# MTL1 – Protein MTL1 in Saccharomyces cerevisiae

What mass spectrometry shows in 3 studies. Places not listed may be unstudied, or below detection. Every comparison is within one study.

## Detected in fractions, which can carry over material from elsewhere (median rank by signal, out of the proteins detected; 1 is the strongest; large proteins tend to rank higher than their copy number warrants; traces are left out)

- cultured cells, mitochondria  #930 of 4100 (1 study)

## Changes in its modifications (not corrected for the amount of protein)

- S481 phosphorylation (P53214): Saccharomyces cerevisiae BY4741 cells | starvation vs exponential growth | 2.8× lower (n=2)
- S494 phosphorylation (P53214): W303 Saccharomyces cerevisiae cells synchronized in G1 with alpha factor and released | nocodazole mitotic arrest (90 min) vs early S-phase (30 min) after release from G1 | 1.3× higher (n=3)